Rattus norvegicus Alanine--tRNA ligase, mitochondrial (Aars2)

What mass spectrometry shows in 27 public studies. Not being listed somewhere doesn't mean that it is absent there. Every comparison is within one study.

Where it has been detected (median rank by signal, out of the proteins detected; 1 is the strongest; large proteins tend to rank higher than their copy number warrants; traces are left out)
- cardiomyocytes | rank 860 of 1500 (1 study)
- left ventricle | rank 2100 of 5400 (1 study)
- heart ventricle | rank 1400 of 2100 (1 study)
- heart | rank 2600 of 6400 (3 studies, 2300 to 2900)
- right ventricle | rank 2400 of 5300 (1 study)
- testis | rank 2300 of 4200 (2 studies, 650 to 3900)
- bone marrow mesenchymal stromal cells | rank 3000 of 7300 (1 study)
- primitive heart tube | rank 3000 of 7100 (1 study)
- liver | rank 2200 of 3700 (5 studies, 1200 to 3100)
- heart primordium | rank 3100 of 7200 (1 study)
- heart left ventricle | rank 2400 of 3600 (2 studies, 2200 to 2500)
- right atrium | rank 3000 of 5700 (1 study)
- left atrium | rank 2900 of 5600 (1 study)
- skeletal muscle | rank 2400 of 3400 (1 study)
- kidney | rank 3200 of 6200 (4 studies, 1400 to 4000)
- kidney tubules | rank 3400 of 5900 (1 study)
- cortical neurons | rank 3200 of 4700 (1 study)
- frontal cortex | rank 3900 of 6700 (1 study)
- brain | rank 3500 of 5500 (2 studies, 1400 to 5600)
- glomerulus | rank 3900 of 6200 (1 study)
- spinal cord | rank 3900 of 6000 (2 studies, 3000 to 4800)
- NR8383 cells | rank 4000 of 6000 (1 study)
- cultured neuronal cells | rank 4200 of 6300 (1 study)
- hippocampus | rank 4800 of 8500 (2 studies, 4700 to 5000)
- INS-1E cells | rank 5600 of 10000 (1 study)

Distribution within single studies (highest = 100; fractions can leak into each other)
- left ventricle 100, right ventricle 90, left atrium 49, right atrium 47
- fractions of INS-1E cells: membranes 100, whole 37, nucleus 19

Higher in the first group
- 7-day myotubes vs undifferentiated myoblasts — membrane-enriched fraction of rat L6 myoblast cell line differentiated into myotubes — 1.3× (n=3)

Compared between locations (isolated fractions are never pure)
- membrane fraction vs total lysate — Rattus norvegicus INS-1E cells — 2.2× higher (n=3)
- left atrium vs left ventricle — heart tissue of rats — 2.1× lower (n=3)
- testis vs liver, both fresh frozen — Rattus norvegicus — 3.1× higher (n=4)